KCNJ3 – G protein-activated inward rectifier potassium channel 1 in Homo sapiens

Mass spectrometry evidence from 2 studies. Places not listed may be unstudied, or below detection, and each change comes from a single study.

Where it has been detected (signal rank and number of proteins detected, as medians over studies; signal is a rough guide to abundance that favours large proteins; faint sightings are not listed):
- CA1 region of hippocampus [rank 3300 of 5300 (1 study)]
- hippocampus [rank 3600 of 5300 (1 study)]
- prefrontal cortex [rank 5000 of 8500 (1 study)]